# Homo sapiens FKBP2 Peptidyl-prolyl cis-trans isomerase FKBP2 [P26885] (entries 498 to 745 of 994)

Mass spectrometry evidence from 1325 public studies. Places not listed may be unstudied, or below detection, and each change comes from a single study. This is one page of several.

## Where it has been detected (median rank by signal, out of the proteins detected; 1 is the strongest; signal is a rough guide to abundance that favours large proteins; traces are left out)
* MIA PaCa-2 cells [#1600 of 5200 (11 studies, middle half 1200 to 2400)]
* bone marrow mesenchymal stem cells [#1400 of 4000 (3 studies, 440 to 4800)]
* iPSC-derived cortical neurons [#1600 of 5500 (2 studies, 1400 to 1800)]
* peripheral blood leukocytes [#1400 of 4100 (1 study)]
* induced neurons [#1700 of 5900 (5 studies, 880 to 2600)]
* RCC4 cells [#1800 of 6300 (1 study)]
* bone marrow stromal cells [#1200 of 2800 (2 studies, 670 to 1700)]
* craniopharyngioma [#1300 of 3600 (1 study)]
* carotid artery [#1000 of 2200 (1 study)]
* lentoid bodies [#2100 of 8700 (1 study)]
* SW1710 cells [#1100 of 2500 (1 study)]
* WaGa cells (Homo sapiens with Merkel cell polyomavirus) [#1400 of 4200 (1 study)]
* iPSC-derived cardiac cells [#1800 of 6800 (1 study)]
* SD-1 cells [#1700 of 5700 (1 study)]
* macrophages [#1300 of 3600 (2 studies, 660 to 2000)]
* THP-1 cells (Homo sapiens with Mycobacterium marinum) [#1200 of 3100 (1 study)]
* THP-1 macrophages (Homo sapiens with Vaccinia virus) [#1900 of 7200 (1 study)]
* high-grade glioma [#1300 of 3500 (2 studies, 1100 to 1600)]
* T-ALL cells [#1900 of 7500 (1 study)]
* PL45 cells [#1100 of 2500 (1 study)]
* MD55A3 cells [#2000 of 7700 (1 study)]
* endothelial cells [#1200 of 2700 (2 studies, 230 to 2100)]
* MCF7-TR cells [#1300 of 3100 (1 study)]
* bronchoalveolar lavage fluid [#1000 of 2000 (3 studies, 830 to 2600)]
* HMEC-1 cells [#1300 of 3300 (1 study)]
* SNU-C5 cells (Homo sapiens with Escherichia coli) [#2200 of 9100 (1 study)]
* KARPAS-45 cells [#1300 of 3400 (1 study)]
* skeletal muscle fibers [#1000 of 2100 (2 studies, 830 to 1300)]
* MDA-MB-436 cells [#920 of 1600 (1 study)]
* Hs 766T cells [#1100 of 2400 (2 studies, 1000 to 1200)]
* pancreatic stellate cells [#1200 of 2600 (2 studies, 450 to 1900)]
* HK-2 cells (Homo sapiens with Severe acute respiratory syndrome coronavirus 2) [#1500 of 4300 (1 study)]
* tumor pericytes [#1700 of 5600 (1 study)]
* colon submucosa/wall [#1300 of 3000 (1 study)]
* Caco-2 cells [#1600 of 4900 (6 studies, 1000 to 2700)]
* visceral adipose tissue [#1100 of 2300 (3 studies, 680 to 1600)]
* Caco-2 cells (Homo sapiens with Severe acute respiratory syndrome coronavirus 2) [#1600 of 5100 (4 studies, 1500 to 2100)]
* LX-2 cells [#2000 of 7300 (2 studies, 450 to 3500)]
* hematopoietic stem cells [#1400 of 3500 (1 study)]
* blood [#1300 of 3400 (1 study)]
* left atrial appendage [#1100 of 2200 (1 study)]
* Ishikawa cells [#1700 of 5400 (2 studies, 950 to 2400)]
* CFPAC-1 cells [#1100 of 2200 (2 studies)]
* HEL cells [#1700 of 5500 (1 study)]
* epidermis of skin equivalent [#1400 of 3700 (1 study)]
* liver spheroids [#1800 of 5900 (1 study)]
* premotor cortex [#1400 of 3700 (1 study)]
* glioma stem cells [#2100 of 8500 (2 studies, 1100 to 3200)]
* SK-N-BE(2) cells (Homo sapiens with Human alphaherpesvirus 3) [#1700 of 5600 (1 study)]
* internal thoracic artery endothelial cells [#1300 of 3000 (1 study)]
* medulloblastoma tumor [#2100 of 8300 (1 study)]
* EOL-1 cells [#1800 of 5900 (1 study)]
* UM-UC-3 cells [#1500 of 4100 (2 studies)]
* H9 embryonic stem cells [#1600 of 4600 (1 study)]
* foreskin fibroblasts [#1300 of 3000 (3 studies, 1100 to 4700)]
* chronic lymphocytic leukemia cells [#1400 of 3600 (2 studies, 1200 to 1700)]
* air-liquid interface bronchial epithelial cultures (Homo sapiens with Rhinovirus C) [#1000 of 1900 (1 study)]
* Expi293F cells [#1400 of 3400 (1 study)]
* trophoblast stem cells [#1700 of 5200 (2 studies, 1400 to 2000)]
* bone marrow leukemic blasts [#1100 of 2200 (1 study)]
* dermal microvascular endothelial cells [#2000 of 6700 (2 studies, 570 to 3400)]
* ReN-derived astrocytes [#1200 of 2300 (1 study)]
* ascending colon [#1100 of 2300 (1 study)]
* liver sinusoidal endothelial cells [#2000 of 6800 (1 study)]
* SIG-M5 cells [#1800 of 5800 (1 study)]
* HAP1 cells [#2000 of 7100 (11 studies, middle half 1100 to 2500)]
* stem cell-derived cardiomyocyte aggregates [#1500 of 4000 (1 study)]
* ML-2 cells [#1900 of 5800 (1 study)]
* Kasumi-1 cells [#1600 of 4500 (3 studies, 1600 to 1900)]
* iPSC-derived astrocytes (Homo sapiens with JC polyomavirus) [#2100 of 7600 (1 study)]
* A549 cells (Homo sapiens with Severe acute respiratory syndrome coronavirus 2) [#1600 of 4100 (4 studies, 1300 to 2200)]
* KG-1 cells [#1900 of 6000 (1 study)]
* bronchial epithelial cells [#1700 of 4600 (2 studies, 1200 to 2100)]
* 1321N1 cells [#2600 of 11000 (1 study)]
* AC16 cells (Homo sapiens with Severe acute respiratory syndrome coronavirus 2) [#1600 of 4400 (1 study)]
* prostate [#1200 of 2500 (3 studies, 56 to 1400)]
* OE19 cells [#1400 of 3200 (1 study)]
* UT-7 cells [#1900 of 5900 (1 study)]
* DLD-1 cells [#1600 of 4200 (8 studies, middle half 1400 to 1700)]
* NCI-H292 cells [#1100 of 2000 (1 study)]
* SNU-C5 cells [#2200 of 8000 (1 study)]
* OE33 cells [#1700 of 4600 (2 studies, 1400 to 1900)]
* stratum corneum [#1500 of 3500 (1 study)]
* acute myeloid leukemia cells [#1600 of 4300 (1 study)]
* NCI-H1568 cells [#2100 of 7200 (1 study)]
* H1975 cells [#1400 of 3000 (1 study)]
* neuroblastoma cells [#1200 of 2300 (2 studies, 390 to 2000)]
* JeKo-1 cells [#1900 of 5500 (1 study)]
* imBMEP-A cells [#1500 of 3500 (1 study)]
* pancreatic ductal adenocarcinoma cells [#960 of 1400 (1 study)]
* Hep3B2.1-7 cells [#2100 of 6600 (1 study)]
* blood platelets [#1300 of 2600 (4 studies, 580 to 1900)]
* exocrine pancreas parenchyma [#1300 of 2500 (1 study)]
* 293T cells (Homo sapiens with Severe acute respiratory syndrome coronavirus 2) [#2200 of 7600 (1 study)]
* spleen [#1400 of 3200 (1 study)]
* skeletal muscle [#1400 of 3000 (7 studies, 620 to 1800)]
* NCI-H838 cells [#1400 of 3100 (1 study)]
* A549-ACE2 cells [#1900 of 5700 (3 studies, 1300 to 4200)]
* bladder cancer cell lines [#1800 of 4900 (1 study)]
* myospheres [#1300 of 2500 (1 study)]
* brain microvascular endothelial cells [#1800 of 4900 (5 studies, 900 to 2500)]
* MO3.13 cells [#1400 of 3100 (1 study)]
* EGI-1 cells [#2000 of 5800 (1 study)]
* RPE1 cells [#1600 of 3800 (4 studies, 540 to 1900)]
* OECM-1 cells [#2100 of 6700 (1 study)]
* KM12 cells [#2100 of 6700 (1 study)]
* CD34+ hematopoietic stem/progenitor cells [#2200 of 7000 (1 study)]
* 1411H cells [#1200 of 2100 (1 study)]
* 293T cells [#1900 of 5400 (2 studies, 1700 to 2100)]
* HPNE cells [#1800 of 4900 (1 study)]
* placental villi (Homo sapiens with Zika virus) [#1500 of 3200 (1 study)]
* GAMG cells [#2200 of 7000 (2 studies, 1700 to 2700)]
* epidermis [#1300 of 2600 (1 study)]
* B cells [#1800 of 4900 (2 studies, 830 to 2800)]
* infrarenal aorta [#1300 of 2300 (1 study)]
* SKM-1 cells [#2000 of 6000 (1 study)]
* appendix [#1200 of 2000 (1 study)]
* H4 cells [#1900 of 5100 (1 study)]
* A549-ACE2 cells (Homo sapiens with Severe acute respiratory syndrome coronavirus 2) [#2000 of 5700 (3 studies, 1000 to 4200)]
* 451Lu cells [#1700 of 4000 (1 study)]
* 2102Ep cells [#1500 of 3200 (1 study)]
* HPAC cells [#1300 of 2400 (3 studies, 1100 to 2700)]
* Huh7 cells (Homo sapiens with Zika virus) [#1100 of 1800 (1 study)]
* naive T cells [#2000 of 5400 (1 study)]
* placental villi [#1500 of 3200 (1 study)]
* PL-21 cells [#2000 of 5700 (1 study)]
* U937 cells [#2000 of 5400 (6 studies, 930 to 2600)]
* H226 cells [#1500 of 3100 (1 study)]
* prefrontal cortex [#2500 of 8500 (1 study)]
* 143B cells [#1800 of 4500 (1 study)]
* iPS cells [#1700 of 3800 (4 studies, 1600 to 1900)]
* patient-derived tumoroids [#2200 of 6600 (1 study)]
* tear fluid [#1500 of 3100 (4 studies, 1300 to 2000)]
* dermal lymphatic endothelial cells [#1900 of 4600 (1 study)]
* MDA-MB-468 cells [#2000 of 5400 (4 studies, 1100 to 2100)]
* honeycomb cyst airway [#1600 of 3500 (1 study)]
* proximal tubular epithelial cells [#2200 of 6400 (1 study)]
* placenta barrier model [#2300 of 7000 (1 study)]
* peripheral blood leukemia cells [#2100 of 5600 (3 studies, 1600 to 2200)]
* epithelial cells [#1500 of 2900 (1 study)]
* OCI-AML2 cells [#2000 of 5200 (2 studies, 1900 to 2200)]
* SCC61 cells [#1600 of 3300 (1 study)]
* Caki-1 cells [#1300 of 2200 (1 study)]
* SW48 cells [#1600 of 3400 (1 study)]
* UPMD2 cells [#1600 of 3200 (1 study)]
* UPMM2 cells [#1500 of 3000 (1 study)]
* medulla oblongata [#1500 of 2900 (1 study)]
* monocytes [#1500 of 3000 (3 studies, 1000 to 1600)]
* thymus [#1600 of 3100 (1 study)]
* iPSC-derived neuronal cells [#2500 of 7600 (1 study)]
* CD8+ T cell clones [#1500 of 2800 (1 study)]
* BxPC-3 cells [#1400 of 2400 (1 study)]
* kidney tubular epithelial cells [#2800 of 9200 (1 study)]
* bone marrow stromal stem cells [#1700 of 3700 (1 study)]
* telencephalic organoids [#2200 of 5900 (1 study)]
* C-28/I2 cells [#1800 of 3800 (1 study)]
* A549-hACE2 cells [#2400 of 6700 (1 study)]
* SiHa cells (Homo sapiens with Human papillomavirus type 16) [#1800 of 3900 (1 study)]
* HFFF-TERT fibroblasts [#2400 of 6900 (2 studies, 1700 to 3100)]
* HFFF-TERT fibroblasts (Homo sapiens with Human betaherpesvirus 5) [#2500 of 7000 (2 studies, 2200 to 2800)]
* fibroblasts (Homo sapiens with Human betaherpesvirus 5) [#2500 of 6900 (1 study)]
* RKO cells [#2300 of 5900 (7 studies, 1400 to 3900)]
* bronchial epithelial cells (Homo sapiens with Severe acute respiratory syndrome-related coronavirus) [#2200 of 5400 (1 study)]
* small airway [#1500 of 2600 (1 study)]
* lymphoblastoid cells [#1800 of 3600 (2 studies, 1600 to 2000)]
* activated CD4+ T cells [#1800 of 3400 (1 study)]
* WPMY-1 cells [#1700 of 3100 (1 study)]
* C3A cells [#1800 of 3400 (1 study)]
* HBEC3-KT cells [#2000 of 4600 (1 study)]
* RS4;11 cells [#2300 of 5800 (1 study)]
* ovarian carcinoma [#2000 of 4400 (1 study)]
* iPSC-derived podocytes [#1800 of 3400 (1 study)]
* induced regulatory T cells [#1800 of 3500 (1 study)]
* HFFF-TERT fibroblasts (Homo sapiens with Vaccinia virus) [#2500 of 6900 (2 studies, 2000 to 3100)]
* LM3 cells [#2200 of 5300 (1 study)]
* A549-hACE2 cells (Homo sapiens with Severe acute respiratory syndrome coronavirus 2) [#2500 of 6700 (1 study)]
* pancreatic stroma [#2200 of 5300 (1 study)]
* SeAx cells [#1800 of 3500 (1 study)]
* SUIT-2 cells [#1500 of 2300 (2 studies, 1400 to 1600)]
* breast cell lines [#1500 of 2300 (1 study)]
* iris [#1600 of 2800 (1 study)]
* NCI-H929 cells [#2900 of 8500 (1 study)]
* metastatic pancreatic ductal adenocarcinoma tumor [#2600 of 7000 (1 study)]
* fibroblastic foci [#1600 of 2700 (1 study)]
* olfactory bulb [#1700 of 3000 (2 studies, 1500 to 2000)]
* LS180 cells [#3300 of 11000 (1 study)]
* Ewing sarcoma xenograft tumors (Homo sapiens with Mus musculus) [#2400 of 5600 (1 study)]
* LNCaP AI cells [#2600 of 6700 (1 study)]
* peripheral blood AML blasts [#2400 of 5500 (1 study)]
* colorectal cancer organoids [#2600 of 6300 (2 studies, 1100 to 4000)]
* 92-1 cells [#1700 of 2900 (1 study)]
* iPSC-derived neural cells [#2900 of 8300 (1 study)]
* bronchial epithelial cells (Homo sapiens with Severe acute respiratory syndrome coronavirus 2) [#2400 of 5400 (1 study)]
* U1 cells (Homo sapiens with Human immunodeficiency virus 1) [#2600 of 6400 (1 study)]
* TEX cells [#2700 of 6800 (1 study)]
* ovarian clear cell carcinoma cells [#2600 of 6100 (1 study)]
* monocytes (Homo sapiens with Zika virus) [#1800 of 2800 (1 study)]
* NT2-D1 cells [#2300 of 4800 (1 study)]
* cortical organoids [#2300 of 4900 (4 studies, 1000 to 2700)]
* HFF cells infected with parasites (Toxoplasma gondii with Homo sapiens) [#2100 of 4000 (1 study)]
* Panc 10.05 cells [#2500 of 5500 (1 study)]
* ALL-SIL cells [#1900 of 3300 (1 study)]
* pleura [#2500 of 5500 (1 study)]
* A431/CCKBR cells [#2000 of 3500 (1 study)]
* KM12L4a cells [#2500 of 5600 (1 study)]
* pancreatic neuroendocrine neoplasm [#2800 of 7000 (1 study)]
* epithelium overlying fibroblastic foci [#1700 of 2500 (1 study)]
* OCI-AML5 cells [#2600 of 5900 (1 study)]
* peripheral blood mononuclear cells [#2700 of 6500 (2 studies, 1600 to 3900)]
* Burkitt lymphoma tumor [#2400 of 4900 (1 study)]
* HFFF-TERT fibroblasts (Homo sapiens with human cytomegalovirus) [#2600 of 5800 (1 study)]
* 3D bone model [#2000 of 3300 (1 study)]
* PSN1 cells [#3300 of 8900 (1 study)]
* LOUCY cells [#2100 of 3600 (1 study)]
* trophectoderm stem cells [#1900 of 3000 (1 study)]
* JJN-3 cells [#3300 of 8400 (1 study)]
* muscle-tendon tissue [#2000 of 3000 (1 study)]
* SNU-423 cells [#2900 of 6600 (1 study)]
* HSB-2 cells [#2100 of 3300 (1 study)]
* LM2 cells [#3100 of 7400 (1 study)]
* CD3+ T cells [#2000 of 3100 (1 study)]
* 1BR3-hTERT cells [#3200 of 7400 (1 study)]
* UPMM3 cells [#2100 of 3200 (1 study)]
* A-498 cells [#3200 of 7400 (1 study)]
* PEER cells [#2200 of 3400 (1 study)]
* naive pluripotent stem cells [#2400 of 4300 (1 study)]
* MRC-5 cells [#2200 of 3500 (1 study)]
* HaCaT cells (Homo sapiens with Human alphaherpesvirus 1) [#2900 of 5800 (1 study)]
* midbrain organoids [#2500 of 4400 (2 studies, 1200 to 3800)]
* NLF cells [#2300 of 3600 (1 study)]
* GP2d cells [#3000 of 6200 (1 study)]
* iPSC-derived cardioids [#2600 of 4600 (1 study)]
* HPB-ALL cells [#2200 of 3200 (1 study)]
* MCF7 and T47D cells [#3400 of 7400 (1 study)]
* endometrium [#2400 of 4000 (1 study)]
* lung microvascular endothelial cells [#2600 of 4600 (1 study)]
* D283 Med cells [#3900 of 9600 (1 study)]
* cultured breast cell line [#3300 of 6900 (1 study)]
* NALM-6 cells [#3600 of 8100 (1 study)]
* MOLT-16 cells [#2300 of 3400 (1 study)]
* NBL-S cells [#2500 of 3900 (1 study)]
* renal proximal tubular epithelial cells [#3600 of 7500 (1 study)]
* synovial membrane [#3500 of 7000 (1 study)]
* renal proximal tubular epithelial cells (Homo sapiens with BK polyomavirus) [#3600 of 7500 (1 study)]
* BT40 cells [#2900 of 4600 (1 study)]
* urothelial tumor cells [#2600 of 3700 (1 study)]
* MOLT-4 cells [#3200 of 5600 (2 studies, 2700 to 3800)]
* cervical squamous cell carcinoma cells [#3500 of 6300 (1 study)]